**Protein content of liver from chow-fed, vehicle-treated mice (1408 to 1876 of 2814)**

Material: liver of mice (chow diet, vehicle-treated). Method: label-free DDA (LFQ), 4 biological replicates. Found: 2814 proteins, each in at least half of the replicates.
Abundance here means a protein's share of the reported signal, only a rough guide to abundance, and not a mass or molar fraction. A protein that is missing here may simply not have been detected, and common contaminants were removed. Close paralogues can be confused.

| symbol | protein name | amount (ppm) |
| --- | --- | --- |
| Alcam | CD166 antigen | 68 |
| Urod | Uroporphyrinogen decarboxylase | 68 |
| Mocs1 | Molybdenum cofactor biosynthesis protein 1 | 68 |
| Hnrnpul2 | Heterogeneous nuclear ribonucleoprotein U-like protein 2 | 68 |
| Ggcx | Vitamin K-dependent gamma-carboxylase | 67 |
| Atp6v0d1 | V-type proton ATPase subunit d 1 | 67 |
| Srsf2 | Serine/arginine-rich splicing factor 2 | 67 |
| Mavs | Mitochondrial antiviral-signaling protein | 67 |
| Hmgn5 | High mobility group nucleosome-binding domain-containing protein 5 | 67 |
| Psmd3 | 26S proteasome non-ATPase regulatory subunit 3 | 67 |
| Snrpd1 | Small nuclear ribonucleoprotein Sm D1 | 67 |
| Gmppb | Mannose-1-phosphate guanylyltransferase catalytic subunit beta | 67 |
| Azgp1 | Zinc-alpha-2-glycoprotein | 67 |
| Rcc1 | Regulator of chromosome condensation | 67 |
| Tm9sf4 | Transmembrane 9 superfamily member 4 | 67 |
| Yars1 | Tyrosine--tRNA ligase, cytoplasmic | 67 |
| Txndc17 | Thioredoxin domain-containing protein 17 | 66 |
| Gfm1 | Elongation factor G, mitochondrial | 66 |
| Itpa | Inosine triphosphate pyrophosphatase | 66 |
| Ipo7 | Importin-7 | 66 |
| Cryzl2 | Quinone oxidoreductase-like protein 2 | 66 |
| Fads1 | Acyl-CoA (8-3)-desaturase | 66 |
| Eif1a/Eif1ax | Eukaryotic translation initiation factor 1A | 66 |
| Tsn | Translin | 66 |
| Snrpg | Small nuclear ribonucleoprotein G | 66 |
| Stbd1 | Starch-binding domain-containing protein 1 | 66 |
| Txndc12 | Thioredoxin domain-containing protein 12 | 66 |
| Anp32b | Acidic leucine-rich nuclear phosphoprotein 32 family member B | 66 |
| Mtx1 | Metaxin-1 | 65 |
| Mtnd4 | NADH-ubiquinone oxidoreductase chain 4 | 65 |
| FAM120A | Constitutive coactivator of PPAR-gamma-like protein 1 | 65 |
| Mtx2 | Metaxin-2 | 65 |
| Gspt1 | Eukaryotic peptide chain release factor GTP-binding subunit ERF3A | 65 |
| Sf3b3 | Splicing factor 3B subunit 3 | 65 |
| Bag3 | BAG family molecular chaperone regulator 3 | 64 |
| Atg3 | Ubiquitin-like-conjugating enzyme ATG3 | 64 |
| Ddb1 | DNA damage-binding protein 1 | 64 |
| Gba1 | Lysosomal acid glucosylceramidase | 64 |
| Ttc39c | Tetratricopeptide repeat protein 39C | 64 |
| Rtn4ip1 | NAD(P)H oxidoreductase RTN4IP1, mitochondrial | 64 |
| Serpinh1 | Serpin H1 | 64 |
| Cmas | N-acylneuraminate cytidylyltransferase | 64 |
| Mcts1/Mcts2 | Malignant T-cell-amplified sequence 1 | 64 |
| Apip | Methylthioribulose-1-phosphate dehydratase | 63 |
| Poldip2 | Polymerase delta-interacting protein 2 | 63 |
| Ppm1b | Protein phosphatase 1B | 63 |
| Ide | Insulin-degrading enzyme | 63 |
| Timm9 | Mitochondrial import inner membrane translocase subunit Tim9 | 63 |
| Sntb1 | Beta-1-syntrophin | 63 |
| Urad | 2-oxo-4-hydroxy-4-carboxy-5-ureidoimidazoline decarboxylase | 63 |
| Snx2 | Sorting nexin-2 | 63 |
| Pacsin2 | Protein kinase C and casein kinase substrate in neurons protein 2 | 62 |
| Osbp | Oxysterol-binding protein 1 | 62 |
| Actr1a | Alpha-centractin | 62 |
| Dnajc3 | DnaJ homolog subfamily C member 3 | 62 |
| Dnm1l | Dynamin-1-like protein | 62 |
| Prkag1 | 5'-AMP-activated protein kinase subunit gamma-1 | 62 |
| Q5EBG8 | Uncharacterized protein C1orf50 homolog | 62 |
| Vtn | Vitronectin | 62 |
| Gmps | GMP synthase [glutamine-hydrolyzing] | 62 |
| Ndufaf4 | NADH dehydrogenase [ubiquinone] 1 alpha subcomplex assembly factor 4 | 62 |
| RTRAF | RNA transcription, translation and transport factor protein | 62 |
| Bche | Cholinesterase | 62 |
| Nomo1 | BOS complex subunit NOMO1 | 62 |
| Anxa11 | Annexin A11 | 62 |
| Hsd17b6 | 17-beta-hydroxysteroid dehydrogenase type 6 | 61 |
| Col6a2 | Collagen alpha-2(VI) chain | 61 |
| Paqr9 | Membrane progesterone receptor epsilon | 61 |
| Bcl2l13 | Bcl-2-like protein 13 | 61 |
| Ssbp1 | Single-stranded DNA-binding protein, mitochondrial | 61 |
| Eif6 | Eukaryotic translation initiation factor 6 | 61 |
| Armc1 | Armadillo repeat-containing protein 1 | 61 |
| Actr1b | Beta-centractin | 61 |
| Chordc1 | Cysteine and histidine-rich domain-containing protein 1 | 61 |
| Sf3b1 | Splicing factor 3B subunit 1 | 61 |
| Soat2 | Sterol O-acyltransferase 2 | 61 |
| Dcps | m7GpppX diphosphatase | 61 |
| Myo1c | Unconventional myosin-Ic | 61 |
| Sts | Steryl-sulfatase | 61 |
| Nucks1 | Nuclear ubiquitous casein and cyclin-dependent kinase substrate 1 | 61 |
| Pon2 | Serum paraoxonase/arylesterase 2 | 61 |
| P01878 | Ig alpha chain C region | 60 |
| Hrg | Histidine-rich glycoprotein | 60 |
| Cltb | Clathrin light chain B | 60 |
| Cast | Calpastatin | 60 |
| H1-1 | Histone H1.1 | 60 |
| Nmt1 | Glycylpeptide N-tetradecanoyltransferase 1 | 60 |
| Lmnb1 | Lamin-B1 | 60 |
| Itih1 | Inter-alpha-trypsin inhibitor heavy chain H1 | 60 |
| Smc3 | Structural maintenance of chromosomes protein 3 | 60 |
| Tra2b | Transformer-2 protein homolog beta | 59 |
| Elob | Elongin-B | 59 |
| Gusb | Beta-glucuronidase | 59 |
| Dynlrb1 | Dynein light chain roadblock-type 1 | 59 |
| Cd82 | CD82 antigen | 59 |
| Phyhd1 | Phytanoyl-CoA dioxygenase domain-containing protein 1 | 59 |
| Eif3l | Eukaryotic translation initiation factor 3 subunit L | 59 |
| Capza1 | F-actin-capping protein subunit alpha-1 | 59 |
| Hmox2 | Heme oxygenase 2 | 59 |
| Fkbp8 | Peptidyl-prolyl cis-trans isomerase FKBP8 | 59 |
| Col1a2 | Collagen alpha-2(I) chain | 59 |
| Dusp3 | Dual specificity protein phosphatase 3 | 59 |
| Rangap1 | Ran GTPase-activating protein 1 | 59 |
| Bzw1 | eIF5-mimic protein 2 | 59 |
| Gdi1 | Rab GDP dissociation inhibitor alpha | 58 |
| Srprb | Signal recognition particle receptor subunit beta | 58 |
| Mycbp | c-Myc-binding protein | 58 |
| Tsfm | Elongation factor Ts, mitochondrial | 58 |
| Lyrm4 | LYR motif-containing protein 4 | 58 |
| Tram1 | Translocating chain-associated membrane protein 1 | 58 |
| Gps1 | COP9 signalosome complex subunit 1 | 58 |
| Hsd17b7 | 3-keto-steroid reductase/17-beta-hydroxysteroid dehydrogenase 7 | 58 |
| Arpc5l | Actin-related protein 2/3 complex subunit 5-like protein | 58 |
| Snap23 | Synaptosomal-associated protein 23 | 58 |
| Rsu1 | Ras suppressor protein 1 | 58 |
| Cpped1 | Serine/threonine-protein phosphatase CPPED1 | 58 |
| Dbnl | Drebrin-like protein | 57 |
| Nans | N-acetylneuraminate-9-phosphate synthase | 57 |
| Cdc37 | Hsp90 co-chaperone Cdc37 | 57 |
| Fdxr | NADPH:adrenodoxin oxidoreductase, mitochondrial | 57 |
| Amt | Aminomethyltransferase, mitochondrial | 57 |
| Etf1 | Eukaryotic peptide chain release factor subunit 1 | 57 |
| Usp14 | Ubiquitin carboxyl-terminal hydrolase 14 | 57 |
| Acp6 | Lysophosphatidic acid phosphatase type 6 | 57 |
| Ranbp1 | Ran-specific GTPase-activating protein | 57 |
| Coq6 | Ubiquinone biosynthesis monooxygenase COQ6, mitochondrial | 57 |
| Prcp | Lysosomal Pro-X carboxypeptidase | 57 |
| Mydgf | Myeloid-derived growth factor | 57 |
| Slc67a1 | Solute carrier family 22 member 18 | 56 |
| Acp1 | Low molecular weight phosphotyrosine protein phosphatase | 56 |
| Ifitm3 | Interferon-induced transmembrane protein 3 | 56 |
| Snrpd3 | Small nuclear ribonucleoprotein Sm D3 | 56 |
| Dctn2 | Dynactin subunit 2 | 56 |
| Eif4a3 | Eukaryotic initiation factor 4A-III | 56 |
| Lima1 | LIM domain and actin-binding protein 1 | 56 |
| Acss3 | Acyl-CoA synthetase short-chain family member 3, mitochondrial | 56 |
| Irgm1 | Immunity-related GTPase family M protein 1 | 56 |
| Itih2 | Inter-alpha-trypsin inhibitor heavy chain H2 | 56 |
| Aldh16a1 | Aldehyde dehydrogenase family 16 member A1 | 55 |
| Zc3h11a | Zinc finger CCCH domain-containing protein 11A | 55 |
| Tat | Tyrosine aminotransferase | 55 |
| Emc1 | ER membrane protein complex subunit 1 | 55 |
| Timm23 | Mitochondrial import inner membrane translocase subunit Tim23 | 55 |
| Coa3 | Cytochrome c oxidase assembly factor 3 homolog, mitochondrial | 55 |
| Tomm40 | Mitochondrial import receptor subunit TOM40 homolog | 55 |
| Gstm4 | Glutathione S-transferase Mu 4 | 55 |
| Srrm1 | Serine/arginine repetitive matrix protein 1 | 55 |
| Nap1l4 | Nucleosome assembly protein 1-like 4 | 54 |
| Edf1 | Endothelial differentiation-related factor 1 | 54 |
| Rbm3 | RNA-binding protein 3 | 54 |
| Coq3 | Ubiquinone biosynthesis O-methyltransferase, mitochondrial | 54 |
| Pex3 | Peroxisomal biogenesis factor 3 | 54 |
| Fxn | Frataxin, mitochondrial | 54 |
| Slc26a1 | Sulfate anion transporter 1 | 54 |
| Them4 | Acyl-coenzyme A thioesterase THEM4 | 54 |
| Yars2 | Tyrosine--tRNA ligase, mitochondrial | 54 |
| Ddx6 | Probable ATP-dependent RNA helicase DDX6 | 54 |
| Myh14 | Myosin-14 | 54 |
| Bola1 | BolA-like protein 1 | 54 |
| Hspg2 | Basement membrane-specific heparan sulfate proteoglycan core protein | 54 |
| Mrps27 | Small ribosomal subunit protein mS27 | 54 |
| Nt5c | 5'(3')-deoxyribonucleotidase, cytosolic type | 54 |
| Pdhx | Pyruvate dehydrogenase protein X component, mitochondrial | 54 |
| Agpat2 | 1-acyl-sn-glycerol-3-phosphate acyltransferase beta | 54 |
| Gng5 | Guanine nucleotide-binding protein G(I)/G(S)/G(O) subunit gamma-5 | 54 |
| Vamp8 | Vesicle-associated membrane protein 8 | 53 |
| Slc22a1 | Solute carrier family 22 member 1 | 53 |
| Hmgcs1 | Hydroxymethylglutaryl-CoA synthase, cytoplasmic | 53 |
| Mal2 | Protein MAL2 | 53 |
| Arpc1a | Actin-related protein 2/3 complex subunit 1A | 53 |
| Ilf2 | Interleukin enhancer-binding factor 2 | 53 |
| Mrrf | Ribosome-recycling factor, mitochondrial | 53 |
| Nsfl1c | NSFL1 cofactor p47 | 53 |
| Sub1 | Activated RNA polymerase II transcriptional coactivator p15 | 53 |
| Ufc1 | Ubiquitin-fold modifier-conjugating enzyme 1 | 53 |
| Pepd | Xaa-Pro dipeptidase | 53 |
| H2-Q10 | H-2 class I histocompatibility antigen, Q10 alpha chain | 53 |
| Pdlim5 | PDZ and LIM domain protein 5 | 53 |
| Flot2 | Flotillin-2 | 53 |
| Abcb7 | Iron-sulfur clusters transporter ABCB7, mitochondrial | 53 |
| G3bp2 | Ras GTPase-activating protein-binding protein 2 | 52 |
| Fxr1 | RNA-binding protein FXR1 | 52 |
| Synj2bp | Synaptojanin-2-binding protein | 52 |
| Ppp1ca | Serine/threonine-protein phosphatase PP1-alpha catalytic subunit | 52 |
| Selenot | Thioredoxin reductase-like selenoprotein T | 52 |
| Cops4 | COP9 signalosome complex subunit 4 | 52 |
| Pdk2 | [Pyruvate dehydrogenase (acetyl-transferring)] kinase isozyme 2, mitochondrial | 52 |
| Czib | CXXC motif containing zinc binding protein | 52 |
| Tm9sf3 | Transmembrane 9 superfamily member 3 | 52 |
| Sra1 | Steroid receptor RNA activator 1 | 52 |
| Tapbp | Tapasin | 51 |
| Stat3 | Signal transducer and activator of transcription 3 | 51 |
| M6pr | Cation-dependent mannose-6-phosphate receptor | 51 |
| Cdo1 | Cysteine dioxygenase type 1 | 51 |
| Adrm1 | Proteasomal ubiquitin receptor ADRM1 | 51 |
| Safb2 | Scaffold attachment factor B2 | 51 |
| Syf2 | Pre-mRNA-splicing factor SYF2 | 51 |
| Prelp | Prolargin | 51 |
| Ugt1a2 | UDP-glucuronosyltransferase 1-2 | 51 |
| Stt3b | Dolichyl-diphosphooligosaccharide--protein glycosyltransferase subunit STT3B | 51 |
| Snx5 | Sorting nexin-5 | 50 |
| Tmem254 | Transmembrane protein 254 | 50 |
| Srd5a1 | 3-oxo-5-alpha-steroid 4-dehydrogenase 1 | 50 |
| Sf1 | Splicing factor 1 | 50 |
| Cd1d1/Cd1d2 | Antigen-presenting glycoprotein CD1d1 | 50 |
| Mybbp1a | Myb-binding protein 1A | 50 |
| Arl3 | ADP-ribosylation factor-like protein 3 | 50 |
| Hnmt | Histamine N-methyltransferase | 50 |
| Rbbp4 | Histone-binding protein RBBP4 | 50 |
| Rtn3 | Reticulon-3 | 50 |
| Pdlim1 | PDZ and LIM domain protein 1 | 50 |
| Lars1 | Leucine--tRNA ligase, cytoplasmic | 50 |
| Acot7 | Cytosolic acyl coenzyme A thioester hydrolase | 49 |
| Maoa | Amine oxidase [flavin-containing] A | 49 |
| Fcgr2 | Low affinity immunoglobulin gamma Fc region receptor II | 49 |
| Stom | Stomatin | 49 |
| C8b | Complement component C8 beta chain | 49 |
| Tymp | Thymidine phosphorylase | 49 |
| Srsf4 | Serine/arginine-rich splicing factor 4 | 49 |
| Ap1m1 | AP-1 complex subunit mu-1 | 49 |
| Prpf19 | Pre-mRNA-processing factor 19 | 49 |
| Sbf1 | Myotubularin-related protein 5 | 49 |
| Fermt2 | Fermitin family homolog 2 | 49 |
| Luc7l2 | Putative RNA-binding protein Luc7-like 2 | 49 |
| Lmf1 | Lipase maturation factor 1 | 49 |
| Rexo2 | Oligoribonuclease, mitochondrial | 48 |
| Parva | Alpha-parvin | 48 |
| Gda | Guanine deaminase | 48 |
| Abcc6 | ATP-binding cassette sub-family C member 6 | 48 |
| Get3 | ATPase GET3 | 48 |
| Inpp1 | Inositol polyphosphate 1-phosphatase | 48 |
| Psmd5 | 26S proteasome non-ATPase regulatory subunit 5 | 48 |
| Snrpa | U1 small nuclear ribonucleoprotein A | 48 |
| Lgals1 | Galectin-1 | 48 |
| Stard5 | StAR-related lipid transfer protein 5 | 48 |
| Magt1 | Dolichyl-diphosphooligosaccharide--protein glycosyltransferase subunit MAGT1 | 48 |
| Hdhd5 | Haloacid dehalogenase-like hydrolase domain-containing 5 | 47 |
| Etnppl | Ethanolamine-phosphate phospho-lyase | 47 |
| Aprt | Adenine phosphoribosyltransferase | 47 |
| Lgals3bp | Galectin-3-binding protein | 47 |
| Scamp3 | Secretory carrier-associated membrane protein 3 | 47 |
| Surf1 | Surfeit locus protein 1 | 47 |
| Pdcd5 | Programmed cell death protein 5 | 47 |
| Clpb | Mitochondrial disaggregase | 47 |
| Afmid | Kynurenine formamidase | 47 |
| Ddrgk1 | DDRGK domain-containing protein 1 | 47 |
| Nipsnap2 | Protein NipSnap homolog 2 | 47 |
| Map2k1 | Dual specificity mitogen-activated protein kinase kinase 1 | 47 |
| Nop56 | Nucleolar protein 56 | 47 |
| Mtdh | Protein LYRIC | 47 |
| Coq5 | 2-methoxy-6-polyprenyl-1,4-benzoquinol methylase, mitochondrial | 47 |
| Preb | Guanine nucleotide-exchange factor SEC12 | 47 |
| Psmd9 | 26S proteasome non-ATPase regulatory subunit 9 | 47 |
| Aox1 | Aldehyde oxidase 1 | 47 |
| Pcmt1 | Protein-L-isoaspartate(D-aspartate) O-methyltransferase | 46 |
| Csde1 | Cold shock domain-containing protein E1 | 46 |
| Mrc1 | Macrophage mannose receptor 1 | 46 |
| Kpna3 | Importin subunit alpha-4 | 46 |
| Cgn | Cingulin | 46 |
| Cfb | Complement factor B | 46 |
| Ap3b1 | AP-3 complex subunit beta-1 | 45 |
| Oxsr1 | Serine/threonine-protein kinase OSR1 | 45 |
| Slc25a42 | Mitochondrial coenzyme A transporter SLC25A42 | 45 |
| Snx3 | Sorting nexin-3 | 45 |
| Ergic1 | Endoplasmic reticulum-Golgi intermediate compartment protein 1 | 45 |
| Pex16 | Peroxisomal membrane protein PEX16 | 45 |
| Chmp2a | Charged multivesicular body protein 2a | 45 |
| Prkaca | cAMP-dependent protein kinase catalytic subunit alpha | 45 |
| Ube2i | SUMO-conjugating enzyme UBC9 | 45 |
| Nat2 | Arylamine N-acetyltransferase 2 | 45 |
| Mrpl2 | Large ribosomal subunit protein uL2m | 44 |
| Ewsr1 | RNA-binding protein EWS | 44 |
| Gpd1l | Glycerol-3-phosphate dehydrogenase 1-like protein | 44 |
| Sbds | Ribosome maturation protein SBDS | 44 |
| Vps26a | Vacuolar protein sorting-associated protein 26A | 44 |
| Ggact | Gamma-glutamylaminecyclotransferase | 44 |
| Septin9 | Septin-9 | 44 |
| Etfrf1 | Electron transfer flavoprotein regulatory factor 1 | 44 |
| Uchl3/Uchl4 | Ubiquitin carboxyl-terminal hydrolase isozyme L3 | 44 |
| F2 | Prothrombin | 44 |
| Man1a1 | Mannosyl-oligosaccharide 1,2-alpha-mannosidase IA | 44 |
| Alg5 | Dolichyl-phosphate beta-glucosyltransferase | 44 |
| Dkc1 | H/ACA ribonucleoprotein complex subunit DKC1 | 44 |
| Irf2bp2 | Interferon regulatory factor 2-binding protein 2 | 44 |
| Acot2 | Acyl-coenzyme A thioesterase 2, mitochondrial | 43 |
| Sh3bgrl | Adapter Sh3bgrl | 43 |
| Maip1 | m-AAA protease-interacting protein 1, mitochondrial | 43 |
| Cdv3 | Protein CDV3 | 43 |
| Nudc | Nuclear migration protein nudC | 43 |
| Pgrmc2 | Membrane-associated progesterone receptor component 2 | 43 |
| Mvk | Mevalonate kinase | 43 |
| Slco2b1 | Solute carrier organic anion transporter family member 2B1 | 43 |
| Magoh/Magohb | Protein mago nashi homolog | 43 |
| Snrpf | Small nuclear ribonucleoprotein F | 43 |
| Ndufv3 | NADH dehydrogenase [ubiquinone] flavoprotein 3, mitochondrial | 43 |
| Rras | Ras-related protein R-Ras | 43 |
| Lin7a/Lin7b | Protein lin-7 homolog A | 43 |
| Sarnp | SAP domain-containing ribonucleoprotein | 43 |
| Srm | Spermidine synthase | 43 |
| Yipf5 | Protein YIPF5 | 43 |
| Tial1/Tia1 | Nucleolysin TIAR | 43 |
| Gna11 | Guanine nucleotide-binding protein subunit alpha-11 | 43 |
| Tbcb | Tubulin-folding cofactor B | 43 |
| Erlin2 | Erlin-2 | 43 |
| Aspg | 60 kDa lysophospholipase | 43 |
| Prkar1a | cAMP-dependent protein kinase type I-alpha regulatory subunit | 43 |
| Srr | Serine racemase | 43 |
| Emc3 | ER membrane protein complex subunit 3 | 43 |
| Ap2a1 | AP-2 complex subunit alpha-1 | 43 |
| Sec62 | Translocation protein SEC62 | 43 |
| Umps | Uridine 5'-monophosphate synthase | 43 |
| Mpv17 | Mitochondrial inner membrane protein Mpv17 | 43 |
| Cops6 | COP9 signalosome complex subunit 6 | 43 |
| Gmfb | Glia maturation factor beta | 42 |
| Ctsc | Dipeptidyl peptidase 1 | 42 |
| Metap1 | Methionine aminopeptidase 1 | 42 |
| Ttn | Titin | 42 |
| Abcb4 | Phosphatidylcholine translocator ABCB4 | 42 |
| Sorbs2 | Sorbin and SH3 domain-containing protein 2 | 42 |
| Naa15 | N-alpha-acetyltransferase 15, NatA auxiliary subunit | 42 |
| Vat1 | Synaptic vesicle membrane protein VAT-1 homolog | 42 |
| Mob1a/Mob1b | MOB kinase activator 1A | 42 |
| Lamtor1 | Ragulator complex protein LAMTOR1 | 42 |
| Akap1 | A-kinase anchor protein 1, mitochondrial | 42 |
| Rtn4 | Reticulon-4 | 42 |
| Mrpl39 | Large ribosomal subunit protein mL39 | 42 |
| Htatip2 | Protein HTATIP2 | 42 |
| Cacybp | Calcyclin-binding protein | 42 |
| Ccdc25 | Coiled-coil domain-containing protein 25 | 41 |
| Snrnp70 | U1 small nuclear ribonucleoprotein 70 kDa | 41 |
| Nudt21 | Cleavage and polyadenylation specificity factor subunit 5 | 41 |
| Ceacam1 | Cell adhesion molecule CEACAM1 | 41 |
| Ctsf | Cathepsin F | 41 |
| Dhx15 | ATP-dependent RNA helicase DHX15 | 41 |
| Mrpl43 | Large ribosomal subunit protein mL43 | 41 |
| Gabarapl1 | Gamma-aminobutyric acid receptor-associated protein-like 1 | 41 |
| Srsf5 | Serine/arginine-rich splicing factor 5 | 41 |
| Pitrm1 | Presequence protease, mitochondrial | 41 |
| Top1 | DNA topoisomerase 1 | 41 |
| Nceh1 | Neutral cholesterol ester hydrolase 1 | 41 |
| Ubxn1 | UBX domain-containing protein 1 | 41 |
| Psme3 | Proteasome activator complex subunit 3 | 40 |
| Gfm2 | Ribosome-releasing factor 2, mitochondrial | 40 |
| Iscu | Iron-sulfur cluster assembly enzyme ISCU | 40 |
| Myl1 | Myosin light chain 1/3, skeletal muscle isoform | 40 |
| Asph | Aspartyl/asparaginyl beta-hydroxylase | 40 |
| Cisd2 | CDGSH iron-sulfur domain-containing protein 2 | 40 |
| Lyplal1 | Lysophospholipase-like protein 1 | 40 |
| Rbp1 | Retinol-binding protein 1 | 40 |
| Map2k2 | Dual specificity mitogen-activated protein kinase kinase 2 | 40 |
| Erg28 | Ergosterol biosynthetic protein 28 homolog | 40 |
| Arl1 | ADP-ribosylation factor-like protein 1 | 40 |
| Jagn1 | Protein jagunal homolog 1 | 40 |
| Chp1 | Calcineurin B homologous protein 1 | 40 |
| Habp4 | Intracellular hyaluronan-binding protein 4 | 40 |
| Copg2 | Coatomer subunit gamma-2 | 40 |
| Gimap4 | GTPase IMAP family member 4 | 40 |
| Hspb8 | Heat shock protein beta-8 | 40 |
| Aacs | Acetoacetyl-CoA synthetase | 40 |
| Man2b1 | Lysosomal alpha-mannosidase | 40 |
| Siae | Sialate O-acetylesterase | 40 |
| Erc1 | ELKS/Rab6-interacting/CAST family member 1 | 40 |
| L2hgdh | L-2-hydroxyglutarate dehydrogenase, mitochondrial | 40 |
| Nhp2 | H/ACA ribonucleoprotein complex subunit 2 | 40 |
| Ufd1 | Ubiquitin recognition factor in ER-associated degradation protein 1 | 40 |
| Metap2 | Methionine aminopeptidase 2 | 40 |
| Ambp | Protein AMBP | 39 |
| Hsd3b7 | 3 beta-hydroxysteroid dehydrogenase type 7 | 39 |
| Cops2 | COP9 signalosome complex subunit 2 | 39 |
| Pafah1b1 | Platelet-activating factor acetylhydrolase IB subunit beta | 39 |
| Nolc1 | Nucleolar and coiled-body phosphoprotein 1 | 39 |
| Lsr | Lipolysis-stimulated lipoprotein receptor | 39 |
| Mrps23 | Small ribosomal subunit protein mS23 | 39 |
| Mbl1 | Mannose-binding protein A | 39 |
| Srrt | Serrate RNA effector molecule homolog | 39 |
| Chchd2 | Coiled-coil-helix-coiled-coil-helix domain-containing protein 2 | 39 |
| Pdk1 | [Pyruvate dehydrogenase (acetyl-transferring)] kinase isozyme 1, mitochondrial | 39 |
| Cds2 | Phosphatidate cytidylyltransferase 2 | 39 |
| Prpf8 | Pre-mRNA-processing-splicing factor 8 | 39 |
| Slc29a1 | Equilibrative nucleoside transporter 1 | 39 |
| Jup | Junction plakoglobin | 39 |
| Faf2 | FAS-associated factor 2 | 39 |
| Serpinb6 | Serpin B6 | 39 |
| Sri | Sorcin | 39 |
| Phpt1 | 14 kDa phosphohistidine phosphatase | 39 |
| Mrpl22 | Large ribosomal subunit protein uL22m | 39 |
| Pals2 | Protein PALS2 | 39 |
| Afm | Afamin | 39 |
| Ptpmt1 | Phosphatidylglycerophosphatase and protein-tyrosine phosphatase 1 | 39 |
| Rras2 | Ras-related protein R-Ras2 | 39 |
| Atad1 | Outer mitochondrial transmembrane helix translocase | 39 |
| Napa | Alpha-soluble NSF attachment protein | 38 |
| Nsf | Vesicle-fusing ATPase | 38 |
| Ptcd3 | Small ribosomal subunit protein mS39 | 38 |
| Denr | Density-regulated protein | 38 |
| Pex14 | Peroxisomal membrane protein PEX14 | 38 |
| Gart | Trifunctional purine biosynthetic protein adenosine-3 | 38 |
| Eif2a | Eukaryotic translation initiation factor 2A | 38 |
| Dhrs3 | Short-chain dehydrogenase/reductase 3 | 38 |
| Pgm3 | Phosphoacetylglucosamine mutase | 38 |
| Rnaset2b/Rnaset2a | Ribonuclease T2-B | 38 |
| Slc39a7 | Zinc transporter SLC39A7 | 38 |
| Aqp9 | Aquaporin-9 | 38 |
| Pgp | Glycerol-3-phosphate phosphatase | 38 |
| Psmb8 | Proteasome subunit beta type-8 | 38 |
| Pitpna | Phosphatidylinositol transfer protein alpha isoform | 38 |
| Apoh | Beta-2-glycoprotein 1 | 38 |
| Prorsd1 | Prolyl-tRNA synthetase associated domain-containing protein 1 | 38 |
| Ube2k | Ubiquitin-conjugating enzyme E2 K | 38 |
| Gch1 | GTP cyclohydrolase 1 | 38 |
| Tbl2 | Transducin beta-like protein 2 | 37 |
| Rbpms | RNA-binding protein with multiple splicing | 37 |
| Cyp2b10 | Cytochrome P450 2B10 | 37 |
| Atg7 | Ubiquitin-like modifier-activating enzyme ATG7 | 37 |
| Blvra | Biliverdin reductase A | 37 |
| Coa7 | Cytochrome c oxidase assembly factor 7 | 37 |
| Dnm2 | Dynamin-2 | 37 |
| Opa3 | Optic atrophy 3 protein homolog | 37 |
| Tlcd4 | TLC domain-containing protein 4 | 37 |
| Dpp7 | Dipeptidyl peptidase 2 | 37 |
| Emc8 | ER membrane protein complex subunit 8 | 37 |
| Tollip | Toll-interacting protein | 37 |
| Cnn3 | Calponin-3 | 37 |
| Cyp2b9 | Cytochrome P450 2B9 | 37 |
| Rab5b | Ras-related protein Rab-5B | 37 |
| Impa1 | Inositol monophosphatase 1 | 37 |
| Csnk2b | Casein kinase II subunit beta | 37 |
| Tmem214 | Transmembrane protein 214 | 37 |
| Pigr | Polymeric immunoglobulin receptor | 36 |
| Ralb | Ras-related protein Ral-B | 36 |
| Inhca | Inhibitor of carbonic anhydrase | 36 |
| Gale | UDP-glucose 4-epimerase | 36 |
| Flad1 | FAD synthase | 36 |
| Mrpl38 | Large ribosomal subunit protein mL38 | 36 |
| Lpp | Lipoma-preferred partner homolog | 36 |
| Cavin2 | Caveolae-associated protein 2 | 36 |
| Tbcel | Tubulin-specific chaperone cofactor E-like protein | 36 |
| Dgat1 | Diacylglycerol O-acyltransferase 1 | 36 |
| Dpm1 | Dolichol-phosphate mannosyltransferase subunit 1 | 36 |
| Tmpo | Lamina-associated polypeptide 2, isoforms beta/delta/epsilon/gamma | 36 |
| Pdap1 | 28 kDa heat- and acid-stable phosphoprotein | 36 |
| Snrpa1 | U2 small nuclear ribonucleoprotein A' | 36 |
| Prkra | Interferon-inducible double-stranded RNA-dependent protein kinase activator A | 36 |
| Cars1 | Cysteine--tRNA ligase, cytoplasmic | 36 |
| Timm8b | Mitochondrial import inner membrane translocase subunit Tim8 B | 36 |
| Mthfs | 5-formyltetrahydrofolate cyclo-ligase | 36 |
| Cyfip1/Cyfip2 | Cytoplasmic FMR1-interacting protein 1 | 36 |
| Sf3b5 | Splicing factor 3B subunit 5 | 36 |
| Hexb | Beta-hexosaminidase subunit beta | 35 |
| Atp1b3 | Sodium/potassium-transporting ATPase subunit beta-3 | 35 |
| Clint1 | Clathrin interactor 1 | 35 |
| Dap3 | Small ribosomal subunit protein mS29 | 35 |
| Ppp5c | Serine/threonine-protein phosphatase 5 | 35 |
| Snx9 | Sorting nexin-9 | 35 |
| Dync1i2 | Cytoplasmic dynein 1 intermediate chain 2 | 35 |
| Skic8 | Superkiller complex protein 8 | 35 |
| Cd81 | CD81 antigen | 35 |
| Enpp1 | Ectonucleotide pyrophosphatase/phosphodiesterase family member 1 | 35 |
| Clpx | ATP-dependent clpX-like chaperone, mitochondrial | 35 |
| Npepps | Puromycin-sensitive aminopeptidase | 35 |
| Purb | Transcriptional regulator protein Pur-beta | 35 |
| Icam1 | Intercellular adhesion molecule 1 | 35 |
| Mug2 | Murinoglobulin-2 | 35 |
| Mapk1 | Mitogen-activated protein kinase 1 | 35 |
| Hnrnph2 | Heterogeneous nuclear ribonucleoprotein H2 | 35 |
| Slc25a21 | Mitochondrial 2-oxodicarboxylate carrier | 35 |
| Pnpt1 | Polyribonucleotide nucleotidyltransferase 1, mitochondrial | 35 |
| Sorbs1 | Sorbin and SH3 domain-containing protein 1 | 35 |
| Adss1 | Adenylosuccinate synthetase isozyme 1 | 35 |